# IscU, Iron-sulfur cluster assembly enzyme IscU in Drosophila melanogaster

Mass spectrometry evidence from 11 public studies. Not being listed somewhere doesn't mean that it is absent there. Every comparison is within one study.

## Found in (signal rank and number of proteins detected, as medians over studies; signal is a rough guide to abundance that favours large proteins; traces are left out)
- whole body | rank 1800 of 4900 (2 studies, 1600 to 1900)
- larva | rank 2000 of 5000 (1 study)
- embryo | rank 1100 of 1600 (1 study)
- head | rank 2200 of 4600 (4 studies, 580 to 3300)
- flight muscle | rank 1600 of 2200 (1 study)
- S2R+ cells | rank 2700 of 4200 (1 study)
- prepupa | rank 3700 of 6900 (1 study)

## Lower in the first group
- P. entomophila infection (16 h) vs uninfected [dissected guts of adult female Drosophila melanogaster]: quantified only in female uninfected (n=5)

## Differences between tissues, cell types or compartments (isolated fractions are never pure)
- jump muscle vs flight muscle [Drosophila melanogaster]: 2x lower (n=2)